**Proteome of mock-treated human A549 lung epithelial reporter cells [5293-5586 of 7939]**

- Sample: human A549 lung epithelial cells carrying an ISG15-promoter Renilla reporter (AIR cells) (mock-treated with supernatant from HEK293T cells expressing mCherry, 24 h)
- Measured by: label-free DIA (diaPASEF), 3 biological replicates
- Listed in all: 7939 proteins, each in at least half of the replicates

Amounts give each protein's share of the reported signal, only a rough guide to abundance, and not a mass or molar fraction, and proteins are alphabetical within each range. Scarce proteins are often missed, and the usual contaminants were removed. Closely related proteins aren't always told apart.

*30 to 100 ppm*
- ACD Adrenocortical dysplasia protein homolog
- ACOT11 Acyl-coenzyme A thioesterase 11
- ACTMAP Actin maturation protease
- ACTN3 Alpha-actinin-3
- AGO1 Protein argonaute-1
- AGPAT5 1-acyl-sn-glycerol-3-phosphate acyltransferase epsilon
- AHR Aryl hydrocarbon receptor
- ALG12 Dol-P-Man:Man(7)GlcNAc(2)-PP-Dol alpha-1,6-mannosyltransferase
- ALKBH3 Alpha-ketoglutarate-dependent dioxygenase alkB homolog 3
- ALKBH4 Alpha-ketoglutarate-dependent dioxygenase alkB homolog 4
- ANKRD52 Serine/threonine-protein phosphatase 6 regulatory ankyrin repeat subunit C
- AP4E1 AP-4 complex subunit epsilon-1
- AP5M1 AP-5 complex subunit mu-1
- APLP1 Amyloid beta precursor like protein 1
- ARFIP2 Arfaptin-2
- ARID4B AT-rich interactive domain-containing protein 4B
- ARSD Arylsulfatase D
- AS3MT Arsenite methyltransferase
- ASAP1 Arf-GAP with SH3 domain, ANK repeat and PH domain-containing protein 1
- ASS1 Argininosuccinate synthase
- ASXL2 Putative Polycomb group protein ASXL2
- ATL1 Atlastin-1
- ATN1 Atrophin-1
- ATP7A Copper-transporting ATPase 1
- B3GALT6 Beta-1,3-galactosyltransferase 6
- B3GNTL1 Queuosine-tRNA galactosyltransferase
- BCL3 B-cell lymphoma 3 protein
- BCL9L B-cell CLL/lymphoma 9-like protein
- BICD1 Protein bicaudal D homolog 1
- BOD1L1 Biorientation of chromosomes in cell division protein 1-like 1
- C1GALT1 Glycoprotein-N-acetylgalactosamine 3-beta-galactosyltransferase 1
- C6orf89 Bombesin receptor-activated protein C6orf89
- CAVIN2 Caveolae-associated protein 2
- CBL E3 ubiquitin-protein ligase CBL
- CCDC186 Coiled-coil domain-containing protein 186
- CCDC28A Coiled-coil domain-containing protein 28A
- CCNYL1 Cyclin-Y-like protein 1
- CD58 Lymphocyte function-associated antigen 3
- CDK16 Cyclin-dependent kinase 16
- CENPM Centromere protein M
- CEP20 Centrosomal protein 20
- CERT1 Ceramide transfer protein
- CFAP36 Cilia- and flagella-associated protein 36
- CFAP97 Cilia- and flagella-associated protein 97
- CHSY1 Chondroitin sulfate synthase 1
- CHUK Inhibitor of nuclear factor kappa-B kinase subunit alpha
- CISD3 CDGSH iron-sulfur domain-containing protein 3, mitochondrial
- CNNM1 Metal transporter CNNM1
- CNOT6 CCR4-NOT transcription complex subunit 6
- CPEB4 Cytoplasmic polyadenylation element-binding protein 4
- CRYZL1 Quinone oxidoreductase-like protein 1
- CYFIP2 Cytoplasmic FMR1-interacting protein 2
- CYTH3 Cytohesin-3
- DAPK1 Death-associated protein kinase 1
- DAPK3 Death-associated protein kinase 3
- DCAF10 DDB1- and CUL4-associated factor 10
- DCAF6 DDB1- and CUL4-associated factor 6
- DCAKD Dephospho-CoA kinase domain-containing protein
- DCUN1D3 DCN1-like protein 3
- DCUN1D5 DCN1-like protein 5
- DDA1 DET1- and DDB1-associated protein 1
- DDHD1 Phospholipase DDHD1
- DDHD2 Triacylglycerol hydrolase DDHD2
- DENND4B DENN domain-containing protein 4B
- DHRS11 Dehydrogenase/reductase SDR family member 11
- DICER1 Endoribonuclease Dicer
- DNAJB14 DnaJ homolog subfamily B member 14
- DNAJC12 DnaJ homolog subfamily C member 12
- DNAJC21 DnaJ homolog subfamily C member 21
- DPY19L1 Protein C-mannosyl-transferase DPY19L1
- DST Dystonin
- DTWD2 tRNA-uridine aminocarboxypropyltransferase 2
- EIF2AK4 eIF-2-alpha kinase GCN2
- ELOA Elongin-A
- ELP2 Elongator complex protein 2
- ENPP1 Ectonucleotide pyrophosphatase/phosphodiesterase family member 1
- ENTPD6 Ectonucleoside triphosphate diphosphohydrolase 6
- EPM2AIP1 EPM2A-interacting protein 1
- ERC1 ELKS/Rab6-interacting/CAST family member 1
- ERCC1 DNA excision repair protein ERCC-1
- ERCC3 General transcription and DNA repair factor IIH helicase/translocase subunit XPB
- ERGIC2 Endoplasmic reticulum-Golgi intermediate compartment protein 2
- ERO1B ERO1-like protein beta
- ETFDH Electron transfer flavoprotein-ubiquinone oxidoreductase, mitochondrial
- EXOC6B Exocyst complex component 6B
- FANCE Fanconi anemia group E protein
- FBXO45 F-box/SPRY domain-containing protein 1
- FBXW4 F-box/WD repeat-containing protein 4
- FBXW9 F-box/WD repeat-containing protein 9
- FKBP5 Peptidyl-prolyl cis-trans isomerase FKBP5
- FKBP7 Peptidyl-prolyl cis-trans isomerase FKBP7
- FNDC3A Fibronectin type-III domain-containing protein 3A
- FOXK2 Forkhead box protein K2
- FYTTD1 UAP56-interacting factor
- GAREM1 GRB2-associated and regulator of MAPK protein 1
- GLIPR2 Golgi-associated plant pathogenesis-related protein 1
- GPALPP1 GPALPP motifs-containing protein 1
- GPAM Glycerol-3-phosphate acyltransferase 1, mitochondrial
- GRB7 Growth factor receptor-bound protein 7
- GUSB Beta-glucuronidase
- HDDC3 Guanosine-3',5'-bis(diphosphate) 3'-pyrophosphohydrolase MESH1
- HERC2 E3 ubiquitin-protein ligase HERC2
- HHEX Hematopoietically-expressed homeobox protein HHEX
- HMMR Hyaluronan mediated motility receptor
- HNF1A Hepatocyte nuclear factor 1-alpha
- HS6ST1 Heparan-sulfate 6-O-sulfotransferase 1
- HSPBAP1 HSPB1-associated protein 1
- IBTK Inhibitor of Bruton tyrosine kinase
- IDS Iduronate 2-sulfatase
- IFIT5 Interferon-induced protein with tetratricopeptide repeats 5
- IFRD1 Interferon-related developmental regulator 1
- IFT22 Intraflagellar transport protein 22 homolog
- IFT70B Intraflagellar transport protein 70B
- IGF1R Insulin-like growth factor 1 receptor
- ILVBL 2-hydroxyacyl-CoA lyase 2
- INO80 Chromatin-remodeling ATPase INO80
- INPP4A Inositol polyphosphate-4-phosphatase type I A
- INTS10 Integrator complex subunit 10
- IRS2 Insulin receptor substrate 2
- ITM2C Integral membrane protein 2C
- ITPR2 Inositol 1,4,5-trisphosphate-gated calcium channel ITPR2
- KCTD12 BTB/POZ domain-containing protein KCTD12
- KCTD3 BTB/POZ domain-containing protein KCTD3
- KDM5A Lysine-specific demethylase 5A
- KIF14 Kinesin-like protein KIF14
- KIF15 Kinesin-like protein KIF15
- KIF16B Kinesin-like protein KIF16B
- KNOP1 Lysine-rich nucleolar protein 1
- KNTC1 Kinetochore-associated protein 1
- LCN2 Neutrophil gelatinase-associated lipocalin
- LDAF1 Lipid droplet assembly factor 1
- LIPT2 Octanoyl-[acyl-carrier-protein]:protein N-octanoyltransferase LIPT2, mitochondrial
- LMAN2L VIP36-like protein
- LMF2 Lipase maturation factor 2
- LRRC1 Leucine-rich repeat-containing protein 1
- LRRC8D Volume-regulated anion channel subunit LRRC8D
- LSM10 U7 snRNA-associated Sm-like protein LSm10
- LZTS2 Leucine zipper putative tumor suppressor 2
- MAOA Amine oxidase [flavin-containing] A
- MAP3K21 Mitogen-activated protein kinase kinase kinase 21
- MEIOC Meiosis-specific coiled-coil domain-containing protein MEIOC
- METTL8 tRNA N(3)-cytidine methyltransferase METTL8, mitochondrial
- MGME1 Mitochondrial genome maintenance exonuclease 1
- MGRN1 E3 ubiquitin-protein ligase MGRN1
- MICAL1 [F-actin]-monooxygenase MICAL1
- MIER1 Mesoderm induction early response protein 1
- MLLT3 Protein AF-9
- MMP15 Matrix metalloproteinase-15
- MON1B Vacuolar fusion protein MON1 homolog B
- MORC3 MORC family CW-type zinc finger protein 3
- MORC4 MORC family CW-type zinc finger protein 4
- MORF4L2 Mortality factor 4-like protein 2
- MRPL35 Large ribosomal subunit protein bL35m
- MRPS10 Small ribosomal subunit protein uS10m
- MRTFA Myocardin-related transcription factor A
- MTFR1L Mitochondrial fission regulator 1-like
- MVD Diphosphomevalonate decarboxylase
- MYO5B Unconventional myosin-Vb
- NAB2 NGFI-A-binding protein 2
- NACC1 Nucleus accumbens-associated protein 1
- NACC2 Nucleus accumbens-associated protein 2
- NADK2 NAD kinase 2, mitochondrial
- NCOA2 Nuclear receptor coactivator 2
- NDE1 Nuclear distribution protein nudE homolog 1
- NDRG2 Protein NDRG2
- NFXL1 NF-X1-type zinc finger protein NFXL1
- NKAPD1 Uncharacterized protein NKAPD1
- NLRX1 NLR family member X1
- NPTN Neuroplastin
- NRDE2 Nuclear exosome regulator NRDE2
- NRF1 Nuclear respiratory factor 1
- NSMCE4A Non-structural maintenance of chromosomes element 4 homolog A
- NUCKS1 Nuclear ubiquitous casein and cyclin-dependent kinase substrate 1
- NUDT16L1 Tudor-interacting repair regulator protein
- NUDT3 Diphosphoinositol polyphosphate phosphohydrolase 1
- NUDT8 Mitochondrial coenzyme A diphosphatase NUDT8
- NUSAP1 Nucleolar and spindle-associated protein 1
- OGFOD1 Prolyl 3-hydroxylase OGFOD1
- OSBPL6 Oxysterol-binding protein-related protein 6
- OTUD4 OTU domain-containing protein 4
- OTUD5 OTU domain-containing protein 5
- OTULIN Ubiquitin thioesterase otulin
- PAK1IP1 p21-activated protein kinase-interacting protein 1
- PANK2 Pantothenate kinase 2, mitochondrial
- PARP12 Protein mono-ADP-ribosyltransferase PARP12
- PDP1 [Pyruvate dehydrogenase [acetyl-transferring]]-phosphatase 1, mitochondrial
- PEA15 Astrocytic phosphoprotein PEA-15
- PHF12 PHD finger protein 12
- PIGX GPI alpha-1,4-mannosyltransferase I, stabilizing subunit
- PIK3CA Phosphatidylinositol 4,5-bisphosphate 3-kinase catalytic subunit alpha isoform
- PLEKHA3 Pleckstrin homology domain-containing family A member 3
- PLEKHG3 Pleckstrin homology domain-containing family G member 3
- PLXNA2 Plexin-A2
- PLXND1 Plexin-D1
- PMM1 Phosphomannomutase 1
- PNPLA4 Patatin-like phospholipase domain-containing protein 4
- PNPLA6 Patatin-like phospholipase domain-containing protein 6
- POLD4 DNA polymerase delta subunit 4
- POLE DNA polymerase epsilon catalytic subunit A
- POLK DNA polymerase kappa
- POLR2G DNA-directed RNA polymerase II subunit RPB7
- PPP6R2 Serine/threonine-protein phosphatase 6 regulatory subunit 2
- PRKCZ Protein kinase C zeta type
- PROSER1 Proline and serine-rich protein 1
- PRR11 Proline-rich protein 11
- PRRC2A Protein PRRC2A
- PRRC2B Protein PRRC2B
- PSD3 PH and SEC7 domain-containing protein 3
- PTDSS1 Phosphatidylserine synthase 1
- PTS 6-pyruvoyl tetrahydrobiopterin synthase
- QSER1 Glutamine and serine-rich protein 1
- R3HDM2 R3H domain-containing protein 2
- RAB33B Ras-related protein Rab-33B
- RAB43 Ras-related protein Rab-43
- RABGAP1L Rab GTPase-activating protein 1-like
- RAD17 Cell cycle checkpoint protein RAD17
- RAD51AP1 RAD51-associated protein 1
- RAD51D DNA repair protein RAD51 homolog 4
- RALB Ras-related protein Ral-B
- RALGAPA1 Ral GTPase-activating protein subunit alpha-1
- RASSF10 Ras association domain-containing protein 10
- RBBP5 Retinoblastoma-binding protein 5
- RBM15 RNA-binding protein 15
- RBMX2 RNA-binding motif protein, X-linked 2
- REEP3 Receptor expression-enhancing protein 3
- RGS20 Regulator of G-protein signaling 20
- RMC1 Regulator of MON1-CCZ1 complex
- RND3 Rho-related GTP-binding protein RhoE
- RNF170 E3 ubiquitin-protein ligase RNF170
- RSRC2 Arginine/serine-rich coiled-coil protein 2
- SARAF Store-operated calcium entry-associated regulatory factor
- SBF1 Myotubularin-related protein 5
- SCML2 Sex comb on midleg-like protein 2
- SCRN3 Secernin-3
- SELENOO Protein adenylyltransferase SelO, mitochondrial
- SENP1 Sentrin-specific protease 1
- SGPP1 Sphingosine-1-phosphate phosphatase 1
- SH3BP4 SH3 domain-binding protein 4
- SHB SH2 domain-containing adapter protein B
- SLC16A3 Monocarboxylate transporter 4
- SLC35B3 Adenosine 3'-phospho 5'-phosphosulfate transporter 2
- SMAD4 Mothers against decapentaplegic homolog 4
- SMG7 Nonsense-mediated mRNA decay factor SMG7
- SPG7 Mitochondrial inner membrane m-AAA protease component paraplegin
- SSX2IP Afadin- and alpha-actinin-binding protein
- STAMBPL1 AMSH-like protease
- STX17 Syntaxin-17
- SUMF1 Formylglycine-generating enzyme
- SUN1 SUN domain-containing protein 1
- SUV39H1 Histone-lysine N-methyltransferase SUV39H1
- TAF4 Transcription initiation factor TFIID subunit 4
- TAFAZZIN Tafazzin
- TAPT1 Transmembrane anterior posterior transformation protein 1 homolog
- TBC1D14 TBC1 domain family member 14
- TCF20 Transcription factor 20
- TGS1 Trimethylguanosine synthase
- TJP2 Tight junction protein 2
- TJP3 Tight junction protein ZO-3
- TMEM237 Transmembrane protein 237
- TMEM59 Transmembrane protein 59
- TMEM63A Mechanosensitive cation channel TMEM63A
- TMOD1 Tropomodulin-1
- TMUB1 Transmembrane and ubiquitin-like domain-containing protein 1
- TNIP1 TNFAIP3-interacting protein 1
- TONSL Tonsoku-like protein
- TOP3B DNA topoisomerase 3-beta-1
- TPGS1 Tubulin polyglutamylase complex subunit 1
- TRAF3 TNF receptor-associated factor 3
- TRAPPC6A Trafficking protein particle complex subunit 6A
- TRIM3 Tripartite motif-containing protein 3
- TRIO Triple functional domain protein
- TRMO tRNA (adenine(37)-N6)-methyltransferase
- TRPM4 Transient receptor potential cation channel subfamily M member 4
- TSC1 Hamartin
- TSEN54 tRNA-splicing endonuclease subunit Sen54
- TTC21B Tetratricopeptide repeat protein 21B
- TTC5 Tetratricopeptide repeat protein 5
- TUBB2B Tubulin beta-2B chain
- TUBGCP5 Gamma-tubulin complex component 5
- TUT4 Terminal uridylyltransferase 4
- UBQLN4 Ubiquilin-4
- UIMC1 BRCA1-A complex subunit RAP80
- ULK1 Serine/threonine-protein kinase ULK1
- UNC13D Protein unc-13 homolog D
- USP34 Ubiquitin carboxyl-terminal hydrolase 34
- VANGL1 Vang-like protein 1
- VPS8 Vacuolar protein sorting-associated protein 8 homolog
- WDR6 tRNA (34-2'-O)-methyltransferase regulator WDR6
- XPO4 Exportin-4
- Y-FGCZCont00352
- ZDHHC13 Palmitoyltransferase ZDHHC13
- ZMAT2 Zinc finger matrin-type protein 2
- ZNF217 Zinc finger protein 217
- ZNF48 Zinc finger protein 48